Title: Proteins in supernatants of human neutrophils with or without PMA-induced NETs and DNase treatment

Neutrophils purified from human blood were left unstimulated or stimulated with phorbol myristate acetate (PMA), a protein kinase C activator that drives the release of neutrophil extracellular traps (NETs). Some samples were then treated with DNase I, which digests the DNA backbone of NETs and frees the proteins bound to it. Cell-free supernatants were collected and concentrated, and the samples from all these conditions are combined here.

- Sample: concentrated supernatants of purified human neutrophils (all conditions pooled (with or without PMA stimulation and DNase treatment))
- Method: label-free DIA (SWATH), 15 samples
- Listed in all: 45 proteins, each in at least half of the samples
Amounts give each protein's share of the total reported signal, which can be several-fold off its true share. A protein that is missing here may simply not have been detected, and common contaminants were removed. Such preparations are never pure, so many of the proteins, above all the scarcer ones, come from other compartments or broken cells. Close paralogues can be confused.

- DEFA3/DEFA1 – Neutrophil defensin 3 — 31%, seen in 14 of 15, annotated in: secreted
- S100A9 – Protein S100-A9 — 17%, annotated in: secreted and cytoplasm
- LYZ – Lysozyme C — 13%, annotated in: secreted
- S100A8 – Protein S100-A8 — 3.9%, annotated in: secreted and cytoplasm
- CAMP – Cathelicidin antimicrobial peptide — 3.6%, seen in 14 of 15, annotated in: secreted and vesicle
- MPO – Myeloperoxidase — 2.8%, seen in 10 of 15, annotated in: lysosome
- TKT – Transketolase — 2.5%, seen in 12 of 15
- ACTG1/ACTB – Actin, cytoplasmic 2 — 2.2%, seen in 11 of 15, annotated in: cytoplasm and cytoskeleton
- LCN2 – Neutrophil gelatinase-associated lipocalin — 1.8%, seen in 9 of 15, annotated in: secreted and cytoplasmic granule lumen
- S100A12 – Protein S100-A12 — 1.7%, seen in 14 of 15, annotated in: secreted and cytoplasm
- TPI1 – Triosephosphate isomerase — 1.7%, seen in 13 of 15, annotated in: cytoplasm
- ENO1 – Alpha-enolase — 1.6%, seen in 12 of 15, annotated in: cytoplasm and cell membrane
- ELANE – Neutrophil elastase — 1.6%, seen in 11 of 15, annotated in: cytoplasmic vesicle and phagosome
- S100A6 – Protein S100-A6 — 1.1%, seen in 12 of 15, annotated in: nucleus and cytoplasm
- H4C1 – Histone H4 — 1%, seen in 11 of 15, annotated in: nucleus and chromosome
- LCP1 – Plastin-2 — 0.99%, seen in 8 of 15, annotated in: cytoplasm and cytoskeleton
- PFN1 – Profilin-1 — 0.93%, seen in 9 of 15, annotated in: cytoplasm and cytoskeleton
- APRT – Adenine phosphoribosyltransferase — 0.88%, seen in 9 of 15, annotated in: cytoplasm
- ARHGDIB – Rho GDP-dissociation inhibitor 2 — 0.83%, seen in 9 of 15, annotated in: cytoplasm and cytosol
- MMP9 – Matrix metalloproteinase-9 — 0.62%, seen in 9 of 15, annotated in: secreted and extracellular space
- GSN – Gelsolin — 0.59%, seen in 8 of 15, annotated in: cytoplasm and cytoskeleton
- GPI – Glucose-6-phosphate isomerase — 0.57%, seen in 10 of 15, annotated in: cytoplasm and secreted
- CORO1A – Coronin-1A — 0.54%, seen in 10 of 15, annotated in: cytoplasm and cytoskeleton
- MYH9 – Myosin-9 — 0.53%, seen in 8 of 15, annotated in: cytoplasm and cytoskeleton
- CAT – Catalase — 0.5%, seen in 9 of 15, annotated in: peroxisome
- S100P – Protein S100-P — 0.41%, seen in 11 of 15, annotated in: nucleus and cytoplasm
- CAP1 – Adenylyl cyclase-associated protein 1 — 0.32%, seen in 8 of 15, annotated in: cell membrane
- TMSB4X – Thymosin beta-4 — 0.28%, seen in 11 of 15, annotated in: cytoplasm and cytoskeleton
- AZU1 – Azurocidin — 0.24%, seen in 8 of 15, annotated in: cytoplasmic granule membrane
- PGLYRP1 – Peptidoglycan recognition protein 1 — 0.2%, seen in 9 of 15, annotated in: secreted and cytoplasmic granule
- PYGL – Glycogen phosphorylase, liver form — 0.2%, seen in 8 of 15, annotated in: cytoplasm and cytosol
- S100A11 – Protein S100-A11 — 0.19%, seen in 8 of 15, annotated in: cytoplasm and nucleus
- TXN – Thioredoxin — 0.12%, seen in 8 of 15, annotated in: nucleus and cytoplasm
- PRTN3 – Myeloblastin — 0.12%, seen in 8 of 15, annotated in: cytoplasmic granule and secreted
- SH3BGRL3 – SH3 domain-binding glutamic acid-rich-like protein 3 — 0.11%, seen in 8 of 15, annotated in: cytoplasm and cytosol
- LSP1 – Lymphocyte-specific protein 1 — 0.11%, seen in 9 of 15, annotated in: cell membrane
- S100A4 – Protein S100-A4 — 0.1%, seen in 8 of 15, annotated in: secreted and nucleus
- RETN – Resistin — 0.1%, seen in 8 of 15, annotated in: secreted
- MSN – Moesin — 0.096%, seen in 8 of 15, annotated in: cell membrane and cytoplasm
- PEBP1 – Phosphatidylethanolamine-binding protein 1 — 0.081%, seen in 8 of 15, annotated in: cytoplasm
- BASP1 – Brain acid soluble protein 1 — 0.08%, seen in 8 of 15, annotated in: cell membrane and cell projection
- ANXA1 – Annexin A1 — 0.059%, seen in 8 of 15, annotated in: nucleus and cytoplasm
- CHI3L1 – Chitinase-3-like protein 1 — 0.03%, seen in 9 of 15, annotated in: secreted and extracellular space
- RNASE2 – Non-secretory ribonuclease — 0.025%, seen in 8 of 15, annotated in: lysosome and cytoplasmic granule
- GSTP1 – Glutathione S-transferase P — 0.019%, seen in 8 of 15, annotated in: cytoplasm and mitochondrion

Quantification was restricted to proteins already known to be associated with NETs, so this list is a curated subset and not a full survey of the supernatant. Antimicrobial proteins dominate, led by neutrophil defensins, the cytosolic S100-A8/A9 (calprotectin), lysozyme, cathelicidin, myeloperoxidase and elastase. Cytosolic enzymes such as transketolase and alpha-enolase and histone H4 also appear, consistent with the mix of granule, cytoplasmic and nuclear material carried by NETs. The 15 samples come from 5 donors, each contributing several conditions.